## IBD2-3xFLAG affinity purification from vegetative Tetrahymena thermophila

IBD2, a bromodomain-containing protein, was tagged with a triple FLAG epitope in growing Tetrahymena thermophila and purified with anti-FLAG antibodies, then compared with the same purification from untagged wild-type cells. Bromodomains bind acetylated lysines on histones and other proteins. The study set out to characterize the Tetrahymena INO80 chromatin-remodelling complex, whose SNF2-family ATPase slides and exchanges nucleosomes.

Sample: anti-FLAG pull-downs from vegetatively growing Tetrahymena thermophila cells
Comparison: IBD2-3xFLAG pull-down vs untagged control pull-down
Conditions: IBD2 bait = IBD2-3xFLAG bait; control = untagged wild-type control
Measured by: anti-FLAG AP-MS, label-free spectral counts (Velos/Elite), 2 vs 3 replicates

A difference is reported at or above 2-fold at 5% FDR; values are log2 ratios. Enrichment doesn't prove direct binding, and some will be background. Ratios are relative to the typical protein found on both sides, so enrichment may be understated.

Of 2591 proteins tested, 26 were enriched.

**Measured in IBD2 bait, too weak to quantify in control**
Gene or accession	Description	Replicates detected
XP_001017462.2	Bromodomain containing protein	2/2
XP_001018403.1	SNF2 family N-terminal domain containing protein	2/2
XP_001031396.1	hypothetical protein TTHERM_00825280	2/2
XP_001019626.1	Actin family protein	2/2
XP_001027397.1	FHA domain containing protein	2/2
XP_001026902.2	conserved hypothetical protein	2/2
XP_001024850.3	Zinc finger, C2H2 type family protein	2/2
XP_001014410.3	hypothetical protein TTHERM_00522320	2/2
XP_001023490.3	Ubiquitin carboxyl-terminal hydrolase, family 1 protein	2/2
XP_001020081.3	HMG box family protein	2/2
XP_001024337.1	hypothetical protein TTHERM_00532140	2/2
XP_001011313.3	hypothetical protein TTHERM_00429890	2/2
XP_001030734.1	hypothetical protein TTHERM_01026350	2/2
XP_001021260.3	hypothetical protein TTHERM_00777250	2/2
XP_001025708.1	phosphoglycerate kinase family protein	2/2
XP_001029557.1	Alpha amylase, catalytic domain containing protein	2/2
XP_001014883.1	MIR domain protein	2/2
HHT3	Histone H3.3	2/2
XP_001021675.1	ATP:guanido phosphotransferase, C-terminal catalytic domain containing protein	2/2
XP_001032421.1	hypothetical protein TTHERM_00637600	2/2
XP_001029895.1	hypothetical protein TTHERM_01248910	2/2
XP_001015420.1	hypothetical protein TTHERM_00377400	2/2
XP_001019281.3	nucleolar phosphoprotein, putative	2/2
XP_001015417.1	hypothetical protein TTHERM_00377370	2/2
XP_001021674.1	ATP:guanido phosphotransferase, C-terminal catalytic domain containing protein	2/2
HHO	Histone H1	2/2

Alongside a bromodomain protein, the enriched set includes an SNF2-family ATPase, an actin-family protein, an FHA-domain protein, an HMG-box protein and a family 1 ubiquitin C-terminal hydrolase. Together these resemble the INO80 remodeller, which in other eukaryotes contains actin-related proteins, an HMG-box subunit and the deubiquitinase UCH37.